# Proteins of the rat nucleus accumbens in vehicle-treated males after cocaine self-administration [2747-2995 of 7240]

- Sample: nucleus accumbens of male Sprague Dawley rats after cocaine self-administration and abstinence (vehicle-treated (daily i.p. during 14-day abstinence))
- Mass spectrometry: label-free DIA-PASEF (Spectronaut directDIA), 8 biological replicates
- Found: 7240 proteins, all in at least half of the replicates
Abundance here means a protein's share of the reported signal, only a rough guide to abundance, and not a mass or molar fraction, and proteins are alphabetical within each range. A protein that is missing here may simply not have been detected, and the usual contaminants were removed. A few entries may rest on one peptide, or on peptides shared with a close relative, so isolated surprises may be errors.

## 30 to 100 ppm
Abca3 (Phospholipid-transporting ATPase ABCA3); Abce1 (ATP binding cassette subfamily E member 1); Abhd10 (Palmitoyl-protein thioesterase ABHD10, mitochondrial); Acadvl (Very long-chain specific acyl-CoA dehydrogenase, mitochondrial); Acin1 (Apoptotic chromatin condensation inducer 1); Acot2 (Acyl-CoA thioesterase 2); Acsl4 (Long-chain-fatty-acid--CoA ligase 4); Adgrg1 (Adhesion G-protein coupled receptor G1); Ado (2-aminoethanethiol dioxygenase); Agpat3 (1-acylglycerol-3-phosphate O-acyltransferase 3); Ahi1 (Abelson helper integration site 1); Ak4 (Adenylate kinase 4, mitochondrial); Aldh2 (Aldehyde dehydrogenase, mitochondrial); Aldh4a1 (Delta-1-pyrroline-5-carboxylate dehydrogenase, mitochondrial); Apba1 (Amyloid-beta A4 precursor protein-binding family A member 1); Apeh (Acylamino-acid-releasing enzyme); Aplp1 (Amyloid beta precursor like protein 1); Apoc3 (Apolipoprotein C-III); Arcn1 (Coatomer subunit delta); Arfgef1 (Brefeldin A-inhibited guanine nucleotide-exchange protein 1).
Arhgap21 (Rho GTPase activating protein 21); Arhgap35 (Rho GTPase-activating protein 35); Astn1 (Astrotactin 1); Atp6ap2 (Renin receptor); Atp6v1b1 (Vacuolar proton pump subunit B); Bpgm (Phosphoglycerate mutase); Bphl (Biphenyl hydrolase like); Bub3 (Mitotic checkpoint protein BUB3); C19h1orf198 (Similar to human chromosome 1 open reading frame 198); Camlg (Guided entry of tail-anchored proteins factor CAMLG); Capn5 (Calpain 5); Carm1 (Histone-arginine methyltransferase CARM1); Cat (Catalase); Cbr1 (Carbonyl reductase [NADPH] 1); Cbs (Cystathionine beta-synthase); Cdv3 (Protein CDV3 homolog); Clip3 (CAP-GLY domain containing linker protein 3); Clns1a (Methylosome subunit pICln); Clybl (Citramalyl-CoA lyase, mitochondrial); Cmbl (Carboxymethylenebutenolidase homolog).
Cnpy2 (Canopy FGF signaling regulator 2); Cntn4 (Contactin-4); Col12a1 (Collagen type XII alpha 1 chain); Copg2 (Coatomer subunit gamma); Cops2 (COP9 signalosome complex subunit 2); Cops6 (COP9 signalosome complex subunit 6); Coq2 (4-hydroxybenzoate polyprenyltransferase, mitochondrial); Coq5 (2-methoxy-6-polyprenyl-1,4-benzoquinol methylase, mitochondrial); Cpne7 (Copine-7); Cpped1 (Serine/threonine-protein phosphatase CPPED1); Ctnnd1 (Catenin delta 1); Ctps1 (CTP synthase); Cul3 (Cullin-3); Cul4a (Cullin 4A); Cyp51a1 (Lanosterol 14-alpha demethylase); Cyp7b1 (Cytochrome P450 family 7 subfamily B member 1); D2hgdh (D-2-hydroxyglutarate dehydrogenase, mitochondrial); Dad1 (Dolichyl-diphosphooligosaccharide--protein glycosyltransferase subunit DAD1); Des (Desmin); Dhrs1 (Dehydrogenase/reductase 1).
Dip2b (Disco-interacting protein 2 homolog B); Dlgap4 (DLG associated protein 4); Dnajb14 (DnaJ homolog subfamily B member 14); Dnajb2 (DnaJ heat shock protein family (Hsp40) member B2); Dock4 (Dedicator of cytokinesis 4); Dynlrb1 (Dynein light chain roadblock-type 1); Eci1 (Enoyl-CoA delta isomerase 1, mitochondrial); Eif1ax (Eukaryotic translation initiation factor 4C); Eif1b (Eukaryotic translation initiation factor 1B); Eif2s3 (Eukaryotic translation initiation factor 2 subunit 3, X-linked); Eif3a (Eukaryotic translation initiation factor 3 subunit A); Elmo2 (Engulfment and cell motility 2); Eloc (Elongin-C); Enpp5 (Ectonucleotide pyrophosphatase/phosphodiesterase family member 5); Epn2 (Epsin 2); Ergic1 (Endoplasmic reticulum-Golgi intermediate compartment protein); Erp44 (Endoplasmic reticulum resident protein 44); Esyt1 (Extended synaptotagmin 1); Exog (Exo/endonuclease G); Farsb (Phenylalanine--tRNA ligase beta subunit).
Fhit (Bis(5'-adenosyl)-triphosphatase); Fry (FRY microtubule binding protein); Fundc2 (FUN14 domain-containing protein 2); Fxn (Frataxin, mitochondrial); G3bp1 (G3BP stress granule assembly factor 1); Gas7 (Growth arrest specific 7); Gba2 (Non-lysosomal glucosylceramidase); Gclc (Glutamate--cysteine ligase catalytic subunit); Gfm1 (Elongation factor G, mitochondrial); Gfra2 (GDNF family receptor alpha-2); Glrx5 (Glutaredoxin 5); Gpr37l1 (G-protein coupled receptor 37-like 1); Gprc5b (G protein-coupled receptor, class C, group 5, member B); Grik2 (Glutamate receptor ionotropic, kainate 2); Grk2 (G protein-coupled receptor kinase); Gyg1 (Glycogenin-1); Gys1 (Glycogen [starch] synthase, muscle); Hdgf (Hepatoma-derived growth factor); Hdhd5 (Haloacid dehalogenase like hydrolase domain containing 5); Hnrnpf (Heterogeneous nuclear ribonucleoprotein F).
Hook1 (Hook microtubule-tethering protein 1); Hook3 (Hook microtubule-tethering protein 3); Hp (Haptoglobin); Hyi (Putative hydroxypyruvate isomerase); Igf1r (Insulin-like growth factor 1 receptor); Igg-2a (Ig gamma-2A chain C region); Irgq (Immunity-related GTPase Q); Itih4 (Inter-alpha-trypsin inhibitor heavy chain 4); Itsn1 (Intersectin 1); Iws1 (Protein IWS1 homolog); Jam2 (Junctional adhesion molecule 2); Kbtbd11 (Kelch repeat and BTB domain containing 11); Khdrbs1 (KH domain-containing, RNA-binding, signal transduction-associated protein 1); Klc4 (Kinesin light chain 4); Klhl22 (Kelch-like protein 22); Kng1 (Kininogen-1); Kpna4 (Karyopherin subunit alpha 4); Lama2 (Laminin subunit alpha 2); Lingo1 (Leucine-rich repeat and immunoglobulin-like domain-containing nogo receptor-interacting protein 1); Lmcd1 (LIM and cysteine-rich domains 1).
Lpar1 (Lysophosphatidic acid receptor 1); Lsm6 (LSM6 homolog, U6 small nuclear RNA and mRNA degradation associated); Lypla1 (Acyl-protein thioesterase 1); Lztr1 (Leucine-zipper-like transcription regulator 1); Lzts3 (Leucine zipper tumor suppressor family member 3); M6pr (Cation-dependent mannose-6-phosphate receptor); M6pr-ps1 (Mannose-6-phosphate receptor, cation dependent, pseudogene 1); Macrod1 (ADP-ribose glycohydrolase MACROD1); Map7 (Microtubule-associated protein 7); Map9 (Microtubule-associated protein 9); Mat2b (Methionine adenosyltransferase 2 subunit beta); Mettl27 (Methyltransferase like 27); Mfap1al1 (Similar to microfibrillar-associated protein 1); Micu3 (Mitochondrial calcium uptake family, member 3); Mogs (Mannosyl-oligosaccharide glucosidase); Mpi (Mannose-6-phosphate isomerase); Mrps26 (Small ribosomal subunit protein mS26); Mrps28 (Mitochondrial ribosomal protein S28); Mrps9 (Mitochondrial ribosomal protein S9); Mt-nd2 (NADH-ubiquinone oxidoreductase chain 2).
Mtfp1 (Mitochondrial fission process protein 1); Mtres1 (Mitochondrial transcription rescue factor 1); Myg1 (MYG1 exonuclease); Myh11 (Myosin-11); Myo1b (Unconventional myosin-Ib); Nat14 (Probable N-acetyltransferase 14); Ndrg3 (Protein NDRG3); Ndufaf2 (NADH:ubiquinone oxidoreductase complex assembly factor 2); Ndufb1 (NADH dehydrogenase [ubiquinone] 1 beta subcomplex subunit 1); Nenf (Neudesin); Neo1 (Neogenin); Nid1 (Nidogen 1); Nlrx1 (NLR family member X1); Nme3 (Nucleoside diphosphate kinase); Nolc1 (Nucleolar and coiled-body phosphoprotein 1); Nudt21 (Cleavage and polyadenylation specificity factor subunit 5); Numa1 (Nuclear mitotic apparatus protein 1); Osbpl1a (Oxysterol-binding protein-related protein 1); Oxsm (3-oxoacyl-[acyl-carrier-protein] synthase, mitochondrial); Oxsr1 (Serine/threonine-protein kinase OSR1).
Pars2 (Probable proline--tRNA ligase, mitochondrial); Pcca (Propionyl-CoA carboxylase alpha chain, mitochondrial); Pcdh8 (Protocadherin-8); Pdcd5 (Programmed cell death 5); Pde4b (3',5'-cyclic-AMP phosphodiesterase 4B); Pfkfb2 (6-phosphofructo-2-kinase/fructose-2,6-bisphosphatase 2); Plbd2 (Putative phospholipase B-like 2); Plekha2 (Pleckstrin homology domain containing A2); Plekha5 (Pleckstrin homology domain containing A5); Pls3 (Plastin-3); Pon2 (Serum paraoxonase/arylesterase 2); Ppp1r12b (Protein phosphatase 1 regulatory subunit); Ppp1r1a (Protein phosphatase 1 regulatory subunit 1A); Ppp4r2 (Protein phosphatase 4, regulatory subunit 2); Praf2 (PRA1 family protein); Prph (Peripherin); Prr36 (Proline rich 36); Prrc2a (Protein PRRC2A); Psph (Phosphoserine phosphatase); Ptprg (protein-tyrosine-phosphatase).
R3hdm2 (R3H domain containing 2); Rab23 (RAB23, member RAS oncogene family); Rab33a (RAB33A, member RAS oncogene family); Rab39a (RAB39A, member RAS oncogene family); Rab3gap1 (Rab3 GTPase-activating protein catalytic subunit); Rab4b (Ras-related protein Rab-4B); Rasa3 (RAS p21 protein activator 3); Rmnd1 (Required for meiotic nuclear division 1 homolog); Rpl29 (Large ribosomal subunit protein eL29); Rps17 (Small ribosomal subunit protein eS17); Ruvbl2 (RuvB-like helicase); Sdc4 (Syndecan-4); Sdf4 (45 kDa calcium-binding protein); Sdsl (Serine dehydratase-like); Sec23ip (SEC23 interacting protein); Sec24a (SEC24 homolog A, COPII coat complex component); Sec24b (SEC24 homolog B, COPII coat complex component); Senp3 (SUMO specific peptidase 3); Serpina3c (Serine (or cysteine) proteinase inhibitor, clade A, member 3C); Sez6l2 (Seizure related 6 homolog like 2).
Sf1 (Splicing factor 1); Sh3bgrl1 (SH3 domain-binding glutamic acid-rich-like protein 1); Shank2 (SH3 and multiple ankyrin repeat domains protein 2); Skic8 (Superkiller complex protein 8); Slc20a2 (Sodium-dependent phosphate transporter 2); Slc45a2 (Solute carrier family 45, member 2); Slc4a1 (Band 3 anion transport protein); Slc5a3 (Solute carrier family 5 member 3); Slc7a11 (Solute carrier family 7 member 11); Smap2 (Small ArfGAP2); Smchd1 (Structural maintenance of chromosomes flexible hinge domain containing 1); Snta1 (Syntrophin, alpha 1); Son (SON DNA and RNA binding protein); Sorbs2 (Sorbin and SH3 domain containing 2); Spon1 (Spondin-1); Spred1 (Sprouty-related protein with EVH-1 domain 1); Srgap1 (SLIT-ROBO Rho GTPase activating protein 1); Srgap2 (SLIT-ROBO Rho GTPase-activating protein 2); Stim2 (Stromal interaction molecule 2); Syndig1 (Synapse differentiation-inducing gene protein 1).
Tafa2 (TAFA chemokine like family member 2); Taok1 (Serine/threonine-protein kinase TAO1); Tbce (Tubulin-specific chaperone E); Tgfbrap1 (Transforming growth factor, beta receptor associated protein 1); Timm17b (Translocase of inner mitochondrial membrane 17b); Timm23-ps8 (Mitochondrial import inner membrane translocase subunit TIM23); Tmed7 (Transmembrane emp24 domain-containing protein 7); Tmed8 (Transmembrane p24 trafficking protein family member 8); Tmem11 (Transmembrane protein 11, mitochondrial); Tmem168 (Transmembrane protein 168); Tollip (Toll-interacting protein); Trappc6b (Trafficking protein particle complex subunit 6B); Trappc8 (Trafficking protein particle complex subunit 8); Trim32 (RING-type E3 ubiquitin transferase); Trnt1 (tRNA nucleotidyl transferase 1); Ttc9 (Tetratricopeptide repeat domain 9); Tusc3 (Tumor suppressor candidate 3); Txndc12 (Thioredoxin domain-containing protein 12); Ubfd1 (Ubiquitin family domain containing 1); Unc13a (Unc-13 homolog A).
Uqcc2 (Ubiquinol-cytochrome-c reductase complex assembly factor 2); Uqcc5 (Ubiquinol-cytochrome c reductase complex assembly factor 5); Usp15 (Ubiquitin carboxyl-terminal hydrolase); Vav3 (Vav guanine nucleotide exchange factor 3); Vcam1 (Vascular cell adhesion protein 1); Vezt (Vezatin); Wars2 (tryptophan--tRNA ligase); Wdr77 (Methylosome protein WDR77); Zdhhc17 (Palmitoyltransferase).